**Rattus norvegicus Akr1c12l1 Aldo-keto reductase family 1, member C12-like 1**

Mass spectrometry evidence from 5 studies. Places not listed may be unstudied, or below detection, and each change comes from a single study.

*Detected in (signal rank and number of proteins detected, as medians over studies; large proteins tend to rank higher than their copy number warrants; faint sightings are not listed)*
- urine	#150 of 1900 (1 study)
- kidney	#440 of 7300 (3 studies, 280 to 4900)
- kidney tubules	#1800 of 5900 (1 study)
- glomerulus	#4000 of 6200 (1 study)

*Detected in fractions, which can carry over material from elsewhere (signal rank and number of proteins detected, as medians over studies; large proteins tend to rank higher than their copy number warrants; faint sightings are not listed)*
- juxtamedullary renal cortex, depleted of abundant proteins	#160 of 1500 (1 study)
- outer renal cortex, depleted of abundant proteins	#290 of 1500 (1 study)

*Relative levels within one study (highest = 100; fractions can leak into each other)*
- kidney 100

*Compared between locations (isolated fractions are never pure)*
- tubules vs glomeruli, after ex vivo perifusion, in Rattus norvegicus: 6.7× higher (n=3)